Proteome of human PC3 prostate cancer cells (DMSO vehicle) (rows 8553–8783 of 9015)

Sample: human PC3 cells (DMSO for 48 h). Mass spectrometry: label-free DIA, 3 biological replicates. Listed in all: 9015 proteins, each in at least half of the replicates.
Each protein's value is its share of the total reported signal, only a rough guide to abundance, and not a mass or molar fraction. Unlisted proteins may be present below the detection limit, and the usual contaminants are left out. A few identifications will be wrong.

CEP120 Centrosomal protein of 120 kDa  2.2 ppm
SSH2 Protein phosphatase Slingshot homolog 2  2.2 ppm
SLF2 SMC5-SMC6 complex localization factor protein 2  2.2 ppm
TMEM53 Transmembrane protein 53  2.2 ppm, found in 2 of 3
ADAMTS15 A disintegrin and metalloproteinase with thrombospondin motifs 15  2.2 ppm
SH2B3 SH2B adapter protein 3  2.2 ppm
RIN3 Ras and Rab interactor 3  2.2 ppm, found in 2 of 3
ARL4A ADP-ribosylation factor-like protein 4A  2.2 ppm
BTRC F-box/WD repeat-containing protein 1A  2.1 ppm
SS18L1 Calcium-responsive transactivator  2.1 ppm
DEAF1 Deformed epidermal autoregulatory factor 1 homolog  2.1 ppm
C4orf33 UPF0462 protein C4orf33  2.1 ppm
TNRC6C Trinucleotide repeat-containing gene 6C protein  2.1 ppm
MUTYH Adenine DNA glycosylase  2.1 ppm
GEM GTP-binding protein GEM  2.1 ppm
NEB Nebulin  2.1 ppm, found in 2 of 3
ADSS1 Adenylosuccinate synthetase isozyme 1  2.1 ppm
PGAP6 Post-GPI attachment to proteins factor 6  2.1 ppm, found in 2 of 3
ELF4 ETS-related transcription factor Elf-4  2.1 ppm
IFNAR2 Interferon alpha/beta receptor 2  2.1 ppm
ENC1 Ectoderm-neural cortex protein 1  2.1 ppm
BICD1 Protein bicaudal D homolog 1  2.1 ppm
RILPL1 RILP-like protein 1  2.1 ppm
FLRT3 Leucine-rich repeat transmembrane protein FLRT3  2.1 ppm
GPRC5B G-protein coupled receptor family C group 5 member B  2.1 ppm
ZNF248 Zinc finger protein 248  2.1 ppm, found in 2 of 3
ZNF319 Zinc finger protein 319  2.1 ppm, found in 2 of 3
LINS1 Protein Lines homolog 1  2.1 ppm
ADCY7 Adenylate cyclase type 7  2.1 ppm
GLI2 Zinc finger protein GLI2  2.1 ppm
DIPK1B Divergent protein kinase domain 1B  2.1 ppm
WHAMM WASP homolog-associated protein with actin, membranes and microtubules  2.1 ppm
KRBA1 Protein KRBA1  2.1 ppm
GRM4 Metabotropic glutamate receptor 4  2.1 ppm, found in 2 of 3
CCHCR1 Coiled-coil alpha-helical rod protein 1  2.1 ppm
GPATCH2L G patch domain-containing protein 2-like  2.1 ppm
AXIN1 Axin-1  2.1 ppm, found in 2 of 3
ZNF776 Zinc finger protein 776  2.1 ppm
G2E3 G2/M phase-specific E3 ubiquitin-protein ligase  2.1 ppm
CCDC28B Coiled-coil domain-containing protein 28B  2.1 ppm
TMEM127 Transmembrane protein 127  2.1 ppm
TIE1 Tyrosine-protein kinase receptor Tie-1  2 ppm, found in 2 of 3
ODF2 Outer dense fiber protein 2  2 ppm
USB1 U6 snRNA phosphodiesterase 1  2 ppm
PODXL2 Podocalyxin-like protein 2  2 ppm
ZDHHC7 Palmitoyltransferase ZDHHC7  2 ppm, found in 2 of 3
POC1B POC1 centriolar protein homolog B  2 ppm
LYRM1 LYR motif-containing protein 1  2 ppm
IL1RN Interleukin-1 receptor antagonist protein  2 ppm
KDM4C Lysine-specific demethylase 4C  2 ppm, found in 2 of 3
HMGCR 3-hydroxy-3-methylglutaryl-coenzyme A reductase  2 ppm
NDUFB2 NADH dehydrogenase [ubiquinone] 1 beta subcomplex subunit 2, mitochondrial  2 ppm
CHDH Choline dehydrogenase, mitochondrial  2 ppm, found in 2 of 3
MINDY2 Ubiquitin carboxyl-terminal hydrolase MINDY-2  2 ppm
GTF3A Transcription factor IIIA  2 ppm
MX1 Interferon-induced GTP-binding protein Mx1  2 ppm
IGSF3 Immunoglobulin superfamily member 3  2 ppm
FAIM Fas apoptotic inhibitory molecule 1  2 ppm
OAS1 2'-5'-oligoadenylate synthase 1  2 ppm
CDS1 Phosphatidate cytidylyltransferase 1  2 ppm
INHBA Inhibin beta A chain  2 ppm
NPHP1 Nephrocystin-1  2 ppm
SIAH2 E3 ubiquitin-protein ligase SIAH2  2 ppm
E2F1 Transcription factor E2F1  2 ppm, found in 2 of 3
E2F5 Transcription factor E2F5  2 ppm
TMEM98 Transmembrane protein 98  2 ppm
TMEM39A Transmembrane protein 39A  2 ppm
TRNP1 TMF-regulated nuclear protein 1  2 ppm, found in 2 of 3
CCN3 CCN family member 3  2 ppm
ZXDB Zinc finger X-linked protein ZXDB  2 ppm, found in 2 of 3
TRIM62 E3 ubiquitin-protein ligase TRIM62  2 ppm, found in 2 of 3
APOBEC3G DNA dC->dU-editing enzyme APOBEC-3G  2 ppm
DEPDC1 DEP domain-containing protein 1A  1.9 ppm
CHST15 Carbohydrate sulfotransferase 15  1.9 ppm
SLC9A6 Sodium/hydrogen exchanger 6  1.9 ppm
LIPE Hormone-sensitive lipase  1.9 ppm
ABTB1 Ankyrin repeat and BTB/POZ domain-containing protein 1  1.9 ppm
PIGB GPI alpha-1,2-mannosyltransferase 3  1.9 ppm, found in 2 of 3
SIX2 Homeobox protein SIX2  1.9 ppm
BTN3A2 Butyrophilin subfamily 3 member A2  1.9 ppm
ASB7 Ankyrin repeat and SOCS box protein 7  1.9 ppm
SCAND1 SCAN domain-containing protein 1  1.9 ppm
ALPK1 Alpha-protein kinase 1  1.9 ppm
AMIGO2 Amphoterin-induced protein 2  1.9 ppm
ZNF142 Zinc finger protein 142  1.9 ppm
TCAIM T-cell activation inhibitor, mitochondrial  1.9 ppm, found in 2 of 3
CXCL1 Growth-regulated alpha protein  1.9 ppm
TMEM134 Transmembrane protein 134  1.9 ppm, found in 2 of 3
ZNF583 Zinc finger protein 583  1.9 ppm
MIER2 Mesoderm induction early response protein 2  1.9 ppm, found in 2 of 3
DNAJC6 Auxilin  1.9 ppm, found in 2 of 3
WDR25 WD repeat-containing protein 25  1.9 ppm
LONRF2 LON peptidase N-terminal domain and RING finger protein 2  1.9 ppm, found in 2 of 3
IFT70B Intraflagellar transport protein 70B  1.9 ppm
TIGD2 Tigger transposable element-derived protein 2  1.9 ppm, found in 2 of 3
MACROD2 ADP-ribose glycohydrolase MACROD2  1.9 ppm
SLC35F3 Solute carrier family 35 member F3  1.9 ppm
SELENOS Selenoprotein S  1.9 ppm
ZMAT5 Zinc finger matrin-type protein 5  1.9 ppm
ACD Adrenocortical dysplasia protein homolog  1.9 ppm
ROBO3 Roundabout homolog 3  1.9 ppm
LTBP3 Latent-transforming growth factor beta-binding protein 3  1.9 ppm
MLH3 DNA mismatch repair protein Mlh3  1.9 ppm
HYAL2 Hyaluronidase-2  1.9 ppm
SHISA3 Protein shisa-3 homolog  1.9 ppm
CACNB3 Voltage-dependent L-type calcium channel subunit beta-3  1.9 ppm
CCDC28A Coiled-coil domain-containing protein 28A  1.9 ppm
FMC1 Protein FMC1 homolog  1.9 ppm, found in 2 of 3
BBS4 BBSome complex member BBS4  1.9 ppm
ZKSCAN4 Zinc finger protein with KRAB and SCAN domains 4  1.8 ppm, found in 2 of 3
SLC9A7 Sodium/hydrogen exchanger 7  1.8 ppm
PACSIN1 Protein kinase C and casein kinase substrate in neurons protein 1  1.8 ppm
TMEM64 Transmembrane protein 64  1.8 ppm
KIAA0513 Uncharacterized protein KIAA0513  1.8 ppm
PHF13 PHD finger protein 13  1.8 ppm
KIAA1586 E3 SUMO-protein ligase KIAA1586  1.8 ppm
SLC43A1 Large neutral amino acids transporter small subunit 3  1.8 ppm, found in 2 of 3
FCSK L-fucose kinase  1.8 ppm, found in 2 of 3
ADAT1 tRNA-specific adenosine deaminase 1  1.8 ppm, found in 2 of 3
SLC9B2 Sodium/hydrogen exchanger 9B2  1.8 ppm
SMOX Spermine oxidase  1.8 ppm, found in 2 of 3
BRINP2 BMP/retinoic acid-inducible neural-specific protein 2  1.8 ppm
SFR1 Swi5-dependent recombination DNA repair protein 1 homolog  1.8 ppm
YY1AP1 YY1-associated protein 1  1.8 ppm, found in 2 of 3
KMT2E Inactive histone-lysine N-methyltransferase 2E  1.8 ppm
MFSD9 Major facilitator superfamily domain-containing protein 9  1.8 ppm
ZNF707 Zinc finger protein 707  1.8 ppm
ACTN2 Alpha-actinin-2  1.8 ppm, found in 2 of 3
TUSC3 Dolichyl-diphosphooligosaccharide--protein glycosyltransferase subunit TUSC3  1.8 ppm, found in 2 of 3
SOX7 Transcription factor SOX-7  1.8 ppm
FHIT Bis(5'-adenosyl)-triphosphatase  1.8 ppm, found in 2 of 3
RNF6 E3 ubiquitin-protein ligase RNF6  1.8 ppm
CLDN7 Claudin-7  1.8 ppm
CNNM2 Metal transporter CNNM2  1.8 ppm
C11orf52 Uncharacterized protein C11orf52  1.8 ppm
NAA38 N-alpha-acetyltransferase 38, NatC auxiliary subunit  1.8 ppm
SH2B2 SH2B adapter protein 2  1.8 ppm, found in 2 of 3
TBC1D14 TBC1 domain family member 14  1.8 ppm
HLA-B HLA class I histocompatibility antigen, B alpha chain  1.8 ppm, found in 2 of 3
RNFT2 E3 ubiquitin-protein ligase RNFT2  1.8 ppm, found in 2 of 3
ABCA1 Phospholipid-transporting ATPase ABCA1  1.8 ppm
ZNF680 Zinc finger protein 680  1.8 ppm
UBASH3A Ubiquitin-associated and SH3 domain-containing protein A  1.8 ppm, found in 2 of 3
NPAS2 Neuronal PAS domain-containing protein 2  1.8 ppm
TMCC1 Transmembrane and coiled-coil domains protein 1  1.8 ppm, found in 2 of 3
KDELR2 ER lumen protein-retaining receptor 2  1.8 ppm
LTBR Tumor necrosis factor receptor superfamily member 3  1.8 ppm
LDHD Probable D-lactate dehydrogenase, mitochondrial  1.8 ppm, found in 2 of 3
RASA4 Ras GTPase-activating protein 4  1.8 ppm
TESK2 Dual specificity testis-specific protein kinase 2  1.8 ppm, found in 2 of 3
SYT16 Synaptotagmin-16  1.7 ppm
ARL16 ADP-ribosylation factor-like protein 16  1.7 ppm
RANBP17 Ran-binding protein 17  1.7 ppm
MARK4 MAP/microtubule affinity-regulating kinase 4  1.7 ppm
TULP4 Tubby-related protein 4  1.7 ppm, found in 2 of 3
VPS37D Vacuolar protein sorting-associated protein 37D  1.7 ppm, found in 2 of 3
EIF4E3 Eukaryotic translation initiation factor 4E type 3  1.7 ppm, found in 2 of 3
UMAD1 UBAP1-MVB12-associated (UMA)-domain containing protein 1  1.7 ppm
COL4A1 Collagen alpha-1(IV) chain  1.7 ppm
PGAP1 GPI inositol-deacylase  1.7 ppm, found in 2 of 3
RBM41 RNA-binding protein 41  1.7 ppm
ZNF407 Zinc finger protein 407  1.7 ppm
DNAJB5 DnaJ homolog subfamily B member 5  1.7 ppm
CNTROB Centrobin  1.7 ppm, found in 2 of 3
FDXACB1 Ferredoxin-fold anticodon-binding domain-containing protein 1  1.7 ppm
RFX2 DNA-binding protein RFX2  1.7 ppm, found in 2 of 3
ZNF329 Zinc finger protein 329  1.7 ppm
FAM219B Protein FAM219B  1.7 ppm, found in 2 of 3
ENTPD2 Ectonucleoside triphosphate diphosphohydrolase 2  1.7 ppm
PEAR1 Platelet endothelial aggregation receptor 1  1.7 ppm, found in 2 of 3
SEMA6A Semaphorin-6A  1.7 ppm, found in 2 of 3
PPDPF Pancreatic progenitor cell differentiation and proliferation factor  1.7 ppm
VEGFC Vascular endothelial growth factor C  1.7 ppm, found in 2 of 3
KCTD20 BTB/POZ domain-containing protein KCTD20  1.7 ppm, found in 2 of 3
TMTC4 Protein O-mannosyl-transferase TMTC4  1.7 ppm, found in 2 of 3
EEIG1 Early estrogen-induced gene 1 protein  1.7 ppm
NF1 Neurofibromin  1.7 ppm
TCTN1 Tectonic-1  1.7 ppm, found in 2 of 3
GABPB2 GA-binding protein subunit beta-2  1.7 ppm, found in 2 of 3
RAB17 Ras-related protein Rab-17  1.7 ppm, found in 2 of 3
FBXL2 F-box/LRR-repeat protein 2  1.7 ppm
HYKK Hydroxylysine kinase  1.7 ppm
GLS2 Glutaminase liver isoform, mitochondrial  1.7 ppm, found in 2 of 3
CRYBG2 Beta/gamma crystallin domain-containing protein 2  1.6 ppm, found in 2 of 3
C2orf42 Uncharacterized protein C2orf42  1.6 ppm
ERCC8 DNA excision repair protein ERCC-8  1.6 ppm
SLC25A35 Solute carrier family 25 member 35  1.6 ppm
BTG3 Protein BTG3  1.6 ppm
SETD5 Histone-lysine N-methyltransferase SETD5  1.6 ppm
S100PBP S100P-binding protein  1.6 ppm, found in 2 of 3
GALNT12 Polypeptide N-acetylgalactosaminyltransferase 12  1.6 ppm, found in 2 of 3
TREX1 Three-prime repair exonuclease 1  1.6 ppm, found in 2 of 3
STYXL1 Serine/threonine/tyrosine-interacting-like protein 1  1.6 ppm
UNC80 Protein unc-80 homolog  1.6 ppm, found in 2 of 3
BFAR Bifunctional apoptosis regulator  1.6 ppm
CEP164 Centrosomal protein of 164 kDa  1.6 ppm
ZNF28 Zinc finger protein 28  1.6 ppm, found in 2 of 3
PHTF2 Protein PHTF2  1.6 ppm
TMEM14A Transmembrane protein 14A  1.6 ppm, found in 2 of 3
CPE Carboxypeptidase E  1.6 ppm
DUSP19 Dual specificity protein phosphatase 19  1.6 ppm
TMTC1 Protein O-mannosyl-transferase TMTC1  1.6 ppm, found in 2 of 3
AADAT Kynurenine/alpha-aminoadipate aminotransferase, mitochondrial  1.6 ppm, found in 2 of 3
CLMN Calmin  1.6 ppm
PLXNB3 Plexin-B3  1.6 ppm, found in 2 of 3
NFIL3 Nuclear factor interleukin-3-regulated protein  1.6 ppm, found in 2 of 3
GATA2 Endothelial transcription factor GATA-2  1.6 ppm
CYB5D2 Neuferricin  1.6 ppm
NAB1 NGFI-A-binding protein 1  1.6 ppm
SLC17A5 Sialin  1.6 ppm
CCDC18 Coiled-coil domain-containing protein 18  1.6 ppm
HDAC11 Histone deacetylase 11  1.6 ppm
CARD10 Caspase recruitment domain-containing protein 10  1.6 ppm
USP35 Ubiquitin carboxyl-terminal hydrolase 35  1.6 ppm
SLC35B4 Nucleotide sugar transporter SLC35B4  1.6 ppm, found in 2 of 3
ERICH1 Glutamate-rich protein 1  1.6 ppm, found in 2 of 3
TTLL5 Tubulin polyglutamylase TTLL5  1.6 ppm
RNF223 RING finger protein 223  1.6 ppm
PPP1R3E Protein phosphatase 1 regulatory subunit 3E  1.5 ppm, found in 2 of 3
MLLT10 Protein AF-10  1.5 ppm
ACOT11 Acyl-coenzyme A thioesterase 11  1.5 ppm, found in 2 of 3
THEMIS2 Protein THEMIS2  1.5 ppm, found in 2 of 3
ZCCHC14 Zinc finger CCHC domain-containing protein 14  1.5 ppm
SPOPL Speckle-type POZ protein-like  1.5 ppm, found in 2 of 3
ATP8A1 Phospholipid-transporting ATPase IA  1.5 ppm
THAP9 DNA transposase THAP9  1.5 ppm, found in 2 of 3
RAB9B Ras-related protein Rab-9B  1.5 ppm
SNX19 Sorting nexin-19  1.5 ppm, found in 2 of 3
MFHAS1 Malignant fibrous histiocytoma-amplified sequence 1  1.5 ppm
ARAP2 Arf-GAP with Rho-GAP domain, ANK repeat and PH domain-containing protein 2  1.5 ppm
ELK1 ETS domain-containing protein Elk-1  1.5 ppm